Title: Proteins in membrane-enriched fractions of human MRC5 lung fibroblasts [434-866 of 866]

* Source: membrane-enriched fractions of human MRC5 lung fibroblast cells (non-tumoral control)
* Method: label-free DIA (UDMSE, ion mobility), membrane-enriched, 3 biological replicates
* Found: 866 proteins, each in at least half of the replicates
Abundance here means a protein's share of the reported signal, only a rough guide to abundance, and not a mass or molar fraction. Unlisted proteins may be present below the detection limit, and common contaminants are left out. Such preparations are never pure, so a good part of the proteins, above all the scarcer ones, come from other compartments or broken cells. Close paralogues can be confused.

RPS2 [P15880]: 310 ppm; DNAH8 [Q96JB1]: 310 ppm, seen in 2 of 3; TLN2 [Q9Y4G6]: 310 ppm; COL4A2 [P08572]: 310 ppm, seen in 2 of 3; PDLIM1 [O00151]: 300 ppm; GNAO1 [P09471]: 300 ppm; CAND1 [Q86VP6]: 290 ppm; HYOU1 [Q9Y4L1]: 290 ppm; EIF4A3 [P38919]: 290 ppm; RPL10 [A0A087WV22]: 290 ppm.
ACTR1A [R4GMT0]: 290 ppm; PEBP1 [P30086]: 290 ppm; ATP2A1 [O14983]: 280 ppm; RPL19 [J3KTE4]: 280 ppm; A0A2R8Y422 (Uncharacterized protein): 280 ppm; HECTD4 [J3KPF0]: 280 ppm, seen in 2 of 3; SYNE2 [Q8WXH0]: 280 ppm; CSRP1 [E9PP21]: 280 ppm; EPRS1 [P07814]: 280 ppm, seen in 2 of 3; ITPR1 [Q14643]: 270 ppm, seen in 2 of 3.
PGRMC1 [O00264]: 270 ppm; MYLK [Q15746]: 270 ppm; ERP29 [P30040]: 270 ppm; LAMC1 [P11047]: 270 ppm; ITGA1 [P56199]: 270 ppm; HEXB [P07686]: 270 ppm; PABPC4 [B1ANR0]: 270 ppm; PYGB [P11216]: 270 ppm; RPL12 [P30050]: 270 ppm; KPNB1 [Q14974]: 270 ppm.
BRCA1 [P38398]: 260 ppm, seen in 2 of 3; ATP1B3 [P54709]: 260 ppm; MYO5A [Q9Y4I1]: 260 ppm, seen in 2 of 3; RPLP0 [F8VU65]: 260 ppm; NNT [Q13423]: 260 ppm; DDX3X [O00571]: 260 ppm; PSMC3 [R4GNH3]: 260 ppm, seen in 2 of 3; LGALS3 [P17931]: 260 ppm; GBA1 [P04062]: 260 ppm; HNRNPD [H0YA96]: 260 ppm.
PGAM1 [P18669]: 250 ppm; KRT8 [P05787]: 250 ppm, seen in 2 of 3; RNH1 [P13489]: 250 ppm; CAPN1 [P07384]: 250 ppm; GNS [P15586]: 250 ppm; MICAL2 [O94851]: 250 ppm, seen in 2 of 3; ITGA5 [P08648]: 250 ppm; NPEPPS [E9PLK3]: 250 ppm; GARS1 [P41250]: 250 ppm; ITGAV [P06756]: 240 ppm.
ZZEF1 [O43149]: 240 ppm, seen in 2 of 3; UQCRC2 [P22695]: 240 ppm; ARPC4 [P59998]: 240 ppm, seen in 2 of 3; MIS18BP1 [Q6P0N0]: 240 ppm, seen in 2 of 3; DOCK9 [Q9BZ29]: 240 ppm, seen in 2 of 3; CCT4 [P50991]: 240 ppm; HSP90AA5P [Q58FG0]: 240 ppm; BAX [Q07812]: 230 ppm; IDH2 [P48735]: 230 ppm; PSMD3 [O43242]: 230 ppm.
RPS16 [P62249]: 230 ppm; SDHA [P31040]: 230 ppm; PCBP1 [Q15365]: 230 ppm; PKD1L1 [Q8TDX9]: 230 ppm, seen in 2 of 3; PCNX2 [A6NKB5]: 230 ppm, seen in 2 of 3; PSMB5 [P28074]: 230 ppm; EPRS [V9GYZ6]: 230 ppm, seen in 2 of 3; ATP1A3 [A0A0A0MT26]: 230 ppm; POLQ [O75417]: 230 ppm, seen in 2 of 3; DDX39A [O00148]: 230 ppm.
GLG1 [Q92896]: 230 ppm; RTN3 [O95197]: 230 ppm; OAT [P04181]: 230 ppm; IARS2 [Q9NSE4]: 220 ppm; ASAH1 [E7EMM4]: 220 ppm; EIF4G1 [Q04637]: 220 ppm; STRN3 [Q13033]: 220 ppm; SDHB [P21912]: 220 ppm; ANKRD26 [E7ESJ3]: 220 ppm, seen in 2 of 3; NME1 [P15531]: 220 ppm.
SHMT2 [P34897]: 220 ppm; SSB [P05455]: 220 ppm; LCP1 [P13796]: 220 ppm; LETM1 [O95202]: 210 ppm; ERLIN2 [E5RHW4]: 210 ppm; NME2 [P22392]: 210 ppm; DLAT [E9PEJ4]: 210 ppm; A0A2R8YEY8 (Sodium/potassium-transporting ATPase subunit alpha): 210 ppm; GOLGA4 [H0Y6I0]: 210 ppm, seen in 2 of 3; TFRC [G3V0E5]: 210 ppm.
MOGS [Q13724]: 210 ppm; SNAP47 [A0A087X0B7]: 210 ppm, seen in 2 of 3; ECHS1 [P30084]: 210 ppm; TMX3 [B4DIE3]: 210 ppm; EXOC1 [Q9NV70]: 210 ppm; HELZ [P42694]: 200 ppm, seen in 2 of 3; KAT14 [A0A075B6H4]: 200 ppm, seen in 2 of 3; CTSC [P53634]: 200 ppm; FSCN1 [Q16658]: 200 ppm, seen in 2 of 3; CAT [P04040]: 200 ppm.
TXNDC5 [Q8NBS9]: 200 ppm; PPP1CB [P62140]: 200 ppm; VAMP3 [Q15836]: 200 ppm; TPD52L2 [A0A087WYR3]: 200 ppm; NPM1 [P06748]: 200 ppm; DYSF [O75923]: 200 ppm; COPG1 [Q9Y678]: 200 ppm; ERP44 [Q9BS26]: 200 ppm; SEC24C [P53992]: 200 ppm, seen in 2 of 3; ATP2B1 [E7ERY9]: 200 ppm.
SYNCRIP [O60506]: 200 ppm; EEA1 [Q15075]: 190 ppm, seen in 2 of 3; P3H1 [Q32P28]: 190 ppm; ROCK1 [Q13464]: 190 ppm, seen in 2 of 3; RPL13 [P26373]: 190 ppm; ERLIN1 [B0QZ43]: 190 ppm; HNRNPF [P52597]: 190 ppm; DBNL [Q9UJU6]: 190 ppm; SEC23A [F5H365]: 190 ppm; CEP192 [Q8TEP8]: 190 ppm, seen in 2 of 3.
ACAA2 [A0A0B4J2A4]: 190 ppm; PSMD11 [O00231]: 190 ppm; SET [Q01105]: 190 ppm; USP34 [Q70CQ2]: 190 ppm; PARVA [J3KNQ4]: 190 ppm; KIF5A [Q12840]: 190 ppm; STAT1 [P42224]: 190 ppm; RAP1A [P62834]: 190 ppm, seen in 2 of 3; MDH1 [P40925]: 190 ppm; CCT6A [P40227]: 190 ppm.
GLUD2 [P49448]: 190 ppm; ARF5 [C9J1Z8]: 190 ppm, seen in 2 of 3; STARD9 [Q9P2P6]: 180 ppm, seen in 2 of 3; ERC1 [X6RLX0]: 180 ppm; CCDC141 [E7ERF0]: 180 ppm, seen in 2 of 3; KDSR [K7ERC8]: 180 ppm; PPP1CA [E9PMD7]: 180 ppm; CNN2 [A0A087X271]: 180 ppm; PGAM2 [P15259]: 180 ppm; ERO1A [Q96HE7]: 180 ppm, seen in 2 of 3.
TCHH [Q07283]: 180 ppm, seen in 2 of 3; SEC31A [H7BXG7]: 180 ppm; YBX3 [P16989]: 180 ppm; YBX1 [P67809]: 180 ppm; MYO10 [Q9HD67]: 180 ppm, seen in 2 of 3; RAB18 [Q9NP72]: 170 ppm, seen in 2 of 3; GSTO1 [P78417]: 170 ppm, seen in 2 of 3; DCTN1 [E7EX90]: 170 ppm; SLC3A2 [F5GZS6]: 170 ppm, seen in 2 of 3; CHD7 [Q9P2D1]: 170 ppm, seen in 2 of 3.
ARCN1 [B0YIW6]: 170 ppm; HDGF [P51858]: 170 ppm, seen in 2 of 3; KIF7 [Q2M1P5]: 170 ppm, seen in 2 of 3; PGK2 [P07205]: 170 ppm; CKAP5 [Q14008]: 170 ppm, seen in 2 of 3; ALDH18A1 [P54886]: 170 ppm; AKR1B1 [E9PCX2]: 170 ppm; STT3A [P46977]: 170 ppm; PSME1 [Q06323]: 170 ppm; EIF3F [H0YDT6]: 170 ppm.
CNTNAP5 [Q8WYK1]: 170 ppm, seen in 2 of 3; DNAH7 [Q8WXX0]: 170 ppm, seen in 2 of 3; SETSIP [A0A087X027]: 160 ppm; HSD17B4 [A0A2R8YD50]: 160 ppm, seen in 2 of 3; NSD1 [Q96L73]: 160 ppm, seen in 2 of 3; ECH1 [Q13011]: 160 ppm; PPM1B [C9JIR6]: 160 ppm, seen in 2 of 3; PSMA8 [A0A087WYS6]: 160 ppm; TEP1 [Q99973]: 160 ppm, seen in 2 of 3; IDH1 [O75874]: 160 ppm.
BSG [A0A087WUV8]: 160 ppm, seen in 2 of 3; PLOD3 [O60568]: 160 ppm; RPL21 [M0R181]: 160 ppm, seen in 2 of 3; IFT172 [Q9UG01]: 160 ppm, seen in 2 of 3; USO1 [O60763]: 160 ppm; TG [P01266]: 160 ppm, seen in 2 of 3; PTPN1 [P18031]: 160 ppm; ATP2B3 [Q16720]: 160 ppm; IPO5 [H0Y8C6]: 160 ppm, seen in 2 of 3; PAFAH1B1 [P43034]: 160 ppm, seen in 2 of 3.
CCT2 [F8VQ14]: 160 ppm; VPS26A [O75436]: 150 ppm, seen in 2 of 3; HNRNPUL1 [M0R3F1]: 150 ppm; NAP1L1 [H0YHC3]: 150 ppm; PARK7 [K7ELW0]: 150 ppm; ARPC4-TTLL3 [F8WCF6]: 150 ppm, seen in 2 of 3; FH [P07954]: 150 ppm; CFAP47 [Q6ZTR5]: 150 ppm, seen in 2 of 3; DDX3Y [O15523]: 150 ppm; SERPINB2 [P05120]: 150 ppm, seen in 2 of 3.
GALNT2 [Q10471]: 150 ppm; CNN3 [E9PDU6]: 150 ppm; PLS1 [Q14651]: 150 ppm; AKR1A1 [V9GYP9]: 150 ppm; KIF13B [Q9NQT8]: 150 ppm, seen in 2 of 3; EIF3A [Q14152]: 150 ppm; ATP5PD [F5H608]: 150 ppm; RPL5 [A0A2R8Y6J3]: 150 ppm, seen in 2 of 3; TARS3 [A2RTX5]: 150 ppm, seen in 2 of 3; IGF2BP3 [O00425]: 150 ppm.
RPL15 [E7EX53]: 140 ppm, seen in 2 of 3; RPL23A [K7EJV9]: 140 ppm; RPS4X [P62701]: 140 ppm, seen in 2 of 3; ACSBG1 [Q96GR2]: 140 ppm, seen in 2 of 3; STX7 [O15400]: 140 ppm; PDHA1 [P08559]: 140 ppm, seen in 2 of 3; TARSL2 [B7ZLP8]: 140 ppm, seen in 2 of 3; NAPA [M0R0Y2]: 140 ppm; CDK5RAP2 [Q96SN8]: 140 ppm, seen in 2 of 3; PRMT1 [E9PKG1]: 140 ppm.
CFAP91 [Q7Z4T9]: 140 ppm, seen in 2 of 3; PSMB1 [P20618]: 140 ppm; LONP1 [K7EKE6]: 140 ppm; TRIM28 [Q13263]: 140 ppm; VAPB [O95292]: 140 ppm; IQGAP2 [Q13576]: 130 ppm; HIBADH [P31937]: 130 ppm, seen in 2 of 3; MT-CO2 [P00403]: 130 ppm, seen in 2 of 3; LNPK [Q9C0E8]: 130 ppm; COPS4 [Q9BT78]: 130 ppm.
MFGE8 [Q08431]: 130 ppm; IDH3A [H0YMU3]: 130 ppm; PPP2CB [P62714]: 130 ppm; LSS [P48449]: 130 ppm, seen in 2 of 3; PA2G4 [Q9UQ80]: 130 ppm; SENP1 [Q9P0U3]: 130 ppm, seen in 2 of 3; CCDC57 [Q2TAC2]: 130 ppm, seen in 2 of 3; CTNNA1 [G3XAM7]: 130 ppm, seen in 2 of 3; TNKS1BP1 [Q9C0C2]: 130 ppm, seen in 2 of 3; ATP1A2 [H0Y7C1]: 130 ppm.
MYH15 [Q9Y2K3]: 130 ppm, seen in 2 of 3; HSP90AB4P [Q58FF6]: 120 ppm; SFXN1 [D6RDG7]: 120 ppm; NPEPPSL1 [A6NEC2]: 120 ppm; NCLN [Q969V3]: 120 ppm; GSTK1 [E9PFN5]: 120 ppm; RPS24 [A0A087WUS0]: 120 ppm, seen in 2 of 3; HM13 [Q8TCT9]: 120 ppm, seen in 2 of 3; MTOR [P42345]: 120 ppm, seen in 2 of 3; THY1 [P04216]: 120 ppm, seen in 2 of 3.
PSMA6 [G3V5Z7]: 120 ppm; PDE5A [O76074]: 120 ppm; ZNF292 [J3KNV1]: 120 ppm, seen in 2 of 3; TXNRD1 [A0A087WSY9]: 120 ppm; DDX39B [Q13838]: 120 ppm; UBA6 [A0AVT1]: 110 ppm, seen in 2 of 3; PPP2CA [P67775]: 110 ppm; PIKFYVE [Q9Y2I7]: 110 ppm, seen in 2 of 3; PPP2R1A [P30153]: 110 ppm; IPO7 [O95373]: 110 ppm.
EIF3B [P55884]: 110 ppm; ATP5PB [P24539]: 110 ppm; PABPC3 [Q9H361]: 110 ppm; SERPINB10 [H7C004]: 110 ppm; NUMA1 [Q14980]: 110 ppm, seen in 2 of 3; PSMD2 [Q13200]: 110 ppm, seen in 2 of 3; LMAN1 [P49257]: 110 ppm, seen in 2 of 3; ARSA [A0A0C4DFZ2]: 110 ppm; EPS8 [Q12929]: 110 ppm, seen in 2 of 3; SCAMP3 [O14828]: 110 ppm.
LNPEP [Q9UIQ6]: 110 ppm, seen in 2 of 3; F8W031 (DUF3456 domain-containing protein): 110 ppm; ATP5PO [P48047]: 110 ppm, seen in 2 of 3; PGAM4 [Q8N0Y7]: 110 ppm, seen in 2 of 3; DPYSL2 [A0A1C7CYX9]: 100 ppm; PABPC1L [Q4VXU2]: 100 ppm, seen in 2 of 3; CNPY2 [F8W1K5]: 100 ppm; ENG [P17813]: 100 ppm, seen in 2 of 3; RTCB [Q9Y3I0]: 100 ppm; FAM120A [Q9NZB2]: 100 ppm, seen in 2 of 3.
PTGS2 [P35354]: 100 ppm; CNN1 [P51911]: 100 ppm, seen in 2 of 3; DECR1 [Q16698]: 99 ppm; G6PD [P11413]: 98 ppm; RAC1 [P63000]: 98 ppm; PSME2 [H0YKU2]: 97 ppm, seen in 2 of 3; ZNF644 [Q9H582]: 97 ppm, seen in 2 of 3; RAP1B [P61224]: 97 ppm, seen in 2 of 3; ANXA11 [P50995]: 97 ppm, seen in 2 of 3; ARHGAP1 [Q07960]: 97 ppm.
NARS1 [O43776]: 97 ppm, seen in 2 of 3; ETHE1 [M0QXB5]: 97 ppm; UPF1 [Q92900]: 94 ppm, seen in 2 of 3; RPL13AP3 [Q6NVV1]: 93 ppm; RPL13A [Q8J015]: 93 ppm; LAMTOR1 [Q6IAA8]: 92 ppm, seen in 2 of 3; DSTN [F6RFD5]: 91 ppm, seen in 2 of 3; HSD17B12 [A0A1B0GV93]: 91 ppm; ANXA4 [Q6P452]: 90 ppm, seen in 2 of 3; RAN [J3KQE5]: 90 ppm.
EGFR [E9PFD7]: 90 ppm; RPL14 [E7EPB3]: 90 ppm, seen in 2 of 3; FASN [A0A0U1RQF0]: 89 ppm, seen in 2 of 3; ECI1 [P42126]: 87 ppm, seen in 2 of 3; ALDH2 [P05091]: 86 ppm, seen in 2 of 3; ITGA3 [P26006]: 86 ppm, seen in 2 of 3; RER1 [A0A0A0MR06]: 85 ppm, seen in 2 of 3; ETFB [P38117]: 85 ppm; RAB29 [O14966]: 85 ppm; IARS1 [P41252]: 85 ppm, seen in 2 of 3.
PCK2 [Q16822]: 84 ppm, seen in 2 of 3; ACTR1B [P42025]: 84 ppm; TJP1 [G5E9E7]: 83 ppm, seen in 2 of 3; SFXN3 [A0A0A0MS41]: 82 ppm; HEXA [H3BS10]: 82 ppm; PSMA5 [P28066]: 82 ppm; AK3 [Q9UIJ7]: 82 ppm, seen in 2 of 3; HNRNPAB [D6RBZ0]: 82 ppm, seen in 2 of 3; CRMP1 [E9PD68]: 81 ppm, seen in 2 of 3; NDUFS1 [B4DJ81]: 80 ppm, seen in 2 of 3.
MCAM [P43121]: 79 ppm, seen in 2 of 3; AKR7A2 [H3BLU7]: 78 ppm; ALDH9A1 [P49189]: 77 ppm, seen in 2 of 3; UGDH [O60701]: 77 ppm; STX12 [Q86Y82]: 77 ppm, seen in 2 of 3; RAP1BL [A6NIZ1]: 77 ppm, seen in 2 of 3; ATP6V0D1 [J3QL14]: 76 ppm; CYB5B [H3BUX2]: 76 ppm; GORASP2 [Q9H8Y8]: 75 ppm, seen in 2 of 3; SYNRG [Q9UMZ2]: 75 ppm, seen in 2 of 3.
TMEM43 [Q9BTV4]: 75 ppm, seen in 2 of 3; TAP1 [A0A140T9T7]: 75 ppm, seen in 2 of 3; STT3B [Q8TCJ2]: 74 ppm, seen in 2 of 3; P3H4 [K7ERA3]: 74 ppm, seen in 2 of 3; IARS [A0A0A0MSX9]: 74 ppm, seen in 2 of 3; CTNNA2 [P26232]: 74 ppm, seen in 2 of 3; ERAP1 [Q9NZ08]: 74 ppm; EHD1 [A0A024R571]: 73 ppm, seen in 2 of 3; EIF4H [Q15056]: 73 ppm; PHB1 [P35232]: 73 ppm, seen in 2 of 3.
CTNND1 [C9JZR2]: 73 ppm, seen in 2 of 3; MTHFD1 [F5H2F4]: 72 ppm, seen in 2 of 3; MYADM [C9JC07]: 72 ppm, seen in 2 of 3; ATP5MF [C9JU26]: 71 ppm; DENND4C [Q5VZ89]: 71 ppm, seen in 2 of 3; NAPB [A0A087WZQ7]: 71 ppm; GNA11 [A0A087WVZ3]: 71 ppm, seen in 2 of 3; MLEC [F5H1S8]: 71 ppm, seen in 2 of 3; LAMP1 [P11279]: 71 ppm, seen in 2 of 3; ADAM10 [O14672]: 69 ppm, seen in 2 of 3.
TCP1 [E7ERF2]: 69 ppm, seen in 2 of 3; CARS1 [P49589]: 69 ppm, seen in 2 of 3; EIF3M [Q7L2H7]: 69 ppm, seen in 2 of 3; CFTR [P13569]: 68 ppm, seen in 2 of 3; PRDX2 [P32119]: 67 ppm, seen in 2 of 3; TMED2 [E7EQ72]: 67 ppm, seen in 2 of 3; PHB [D6RBK0]: 66 ppm, seen in 2 of 3; RPL9 [D6RAN4]: 65 ppm, seen in 2 of 3; STOML2 [Q9UJZ1]: 65 ppm, seen in 2 of 3; PSMA1 [P25786]: 65 ppm, seen in 2 of 3.
B4DEV8 (Proteasome subunit alpha type): 65 ppm, seen in 2 of 3; NSUN2 [Q08J23]: 64 ppm, seen in 2 of 3; C1QBP [Q07021]: 63 ppm, seen in 2 of 3; NME2P1 [O60361]: 63 ppm, seen in 2 of 3; CACNA2D2 [C9JE82]: 63 ppm, seen in 2 of 3; UACA [H0YNH8]: 61 ppm, seen in 2 of 3; KPNA6 [O60684]: 60 ppm, seen in 2 of 3; EHD3 [Q9NZN3]: 60 ppm, seen in 2 of 3; H7C0C1 (ATP synthase peripheral stalk subunit OSCP, mitochondrial): 59 ppm, seen in 2 of 3; NPC1 [K7EQ23]: 59 ppm, seen in 2 of 3.
NSF [P46459]: 59 ppm, seen in 2 of 3; TAGLN3 [C9J5W6]: 59 ppm; SMPD1 [P17405]: 59 ppm, seen in 2 of 3; COPE [M0R061]: 58 ppm, seen in 2 of 3; RDH11 [Q8TC12]: 57 ppm, seen in 2 of 3; ALCAM [Q13740]: 57 ppm, seen in 2 of 3; AHNAK [Q09666]: 57 ppm, seen in 2 of 3; DPM1 [H0Y368]: 55 ppm, seen in 2 of 3; RPL22 [K7EMH1]: 55 ppm, seen in 2 of 3; OXCT1 [P55809]: 55 ppm, seen in 2 of 3.
AIFM1 [O95831]: 55 ppm, seen in 2 of 3; GGH [Q92820]: 54 ppm, seen in 2 of 3; CKB [P12277]: 53 ppm, seen in 2 of 3; FKBP8 [Q14318]: 53 ppm, seen in 2 of 3; FKBP1A [P62942]: 53 ppm, seen in 2 of 3; MKRN2 [C9J494]: 52 ppm, seen in 2 of 3; TMX1 [Q9H3N1]: 52 ppm; EPHX1 [P07099]: 51 ppm, seen in 2 of 3; ENDOD1 [O94919]: 50 ppm, seen in 2 of 3; SRP14 [P37108]: 50 ppm, seen in 2 of 3.
RPL24 [P83731]: 49 ppm, seen in 2 of 3; PRKAR2A [P13861]: 49 ppm, seen in 2 of 3; CPT1A [P50416]: 49 ppm, seen in 2 of 3; RGPD8 [O14715]: 48 ppm, seen in 2 of 3; HARS1 [P12081]: 48 ppm, seen in 2 of 3; HARS [B4DDD8]: 48 ppm, seen in 2 of 3; PACSIN1 [F6U236]: 48 ppm, seen in 2 of 3; GOLGA2 [Q08379]: 48 ppm; HSPA4L [O95757]: 48 ppm, seen in 2 of 3; ACBD3 [Q9H3P7]: 47 ppm, seen in 2 of 3.
DLD [E9PEX6]: 47 ppm, seen in 2 of 3; ALDH7A1 [A0A1B0GTY9]: 46 ppm, seen in 2 of 3; PBXIP1 [Q96AQ6]: 46 ppm, seen in 2 of 3; NAGA [P17050]: 45 ppm, seen in 2 of 3; UBAP1L [F5GYI3]: 45 ppm, seen in 2 of 3; TECR [M0R2N5]: 45 ppm, seen in 2 of 3; PSMA2 [A0A024RA52]: 44 ppm, seen in 2 of 3; MGLL [E7EWX8]: 43 ppm, seen in 2 of 3; FAM114A1 [Q8IWE2]: 42 ppm, seen in 2 of 3; NIPSNAP3A [Q9UFN0]: 42 ppm, seen in 2 of 3.
SEPTIN7 [Q16181]: 42 ppm, seen in 2 of 3; OGDH [Q02218]: 41 ppm, seen in 2 of 3; E7EWF7 (Uncharacterized protein): 41 ppm; RCN1 [Q15293]: 40 ppm, seen in 2 of 3; CYB5R1 [Q9UHQ9]: 40 ppm; SPTLC1 [O15269]: 40 ppm, seen in 2 of 3; NDUFS2 [O75306]: 39 ppm, seen in 2 of 3; HNRNPC [G3V2H6]: 39 ppm, seen in 2 of 3; LPP [Q93052]: 38 ppm, seen in 2 of 3; SP100 [P23497]: 37 ppm, seen in 2 of 3.
ADD3 [Q9UEY8]: 37 ppm, seen in 2 of 3; GFAP [K7EJU1]: 36 ppm, seen in 2 of 3; HNRNPCL1 [O60812]: 35 ppm, seen in 2 of 3; CRTAP [C9JP16]: 35 ppm, seen in 2 of 3; KEAP1 [Q14145]: 34 ppm, seen in 2 of 3; RAD23B [P54727]: 34 ppm, seen in 2 of 3; HNRNPCL3 [B7ZW38]: 33 ppm, seen in 2 of 3; NAP1L4 [C9JZI7]: 33 ppm; SEC23B [A0A2R8YFH5]: 32 ppm; SEPT7 [E7ES33]: 32 ppm, seen in 2 of 3.
PSMD12 [O00232]: 31 ppm, seen in 2 of 3; PFKP [Q01813]: 31 ppm, seen in 2 of 3; HNRNPCL2 [A0A0G2JNQ3]: 30 ppm, seen in 2 of 3; NECAP2 [F6SKB8]: 30 ppm, seen in 2 of 3; AKR7L [Q8NHP1]: 27 ppm, seen in 2 of 3; RPS10 [P46783]: 27 ppm, seen in 2 of 3; SLC25A11 [I3L1P8]: 27 ppm, seen in 2 of 3; RCN3 [M0QYB8]: 24 ppm, seen in 2 of 3; EIF2S1 [G3V4T5]: 24 ppm, seen in 2 of 3; EIF3D [O15371]: 23 ppm, seen in 2 of 3.
SP140L [H7BYP4]: 19 ppm, seen in 2 of 3; ATP2B2 [H0Y7S3]: 16 ppm, seen in 2 of 3; PTBP1 [K7EK45]: 14 ppm, seen in 2 of 3.